**Lymphocyte-specific helicase-like (LOC100911660), Rattus norvegicus**

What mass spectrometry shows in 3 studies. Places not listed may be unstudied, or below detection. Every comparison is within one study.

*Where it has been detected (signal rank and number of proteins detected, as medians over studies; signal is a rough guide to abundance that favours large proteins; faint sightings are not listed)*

- heart primordium [no. 770 of 7200 (1 study)]
- primitive heart tube [no. 1700 of 7100 (1 study)]
- thymus [no. 2000 of 3800 (1 study)]

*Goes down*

- thapsigargin 200 nM (16 h) vs untreated [rat INS-1E insulinoma cells]: 1.6-fold (n=2)
- thapsigargin 200 nM (24 h) vs untreated [rat INS-1E insulinoma cells]: 1.7-fold (n=2)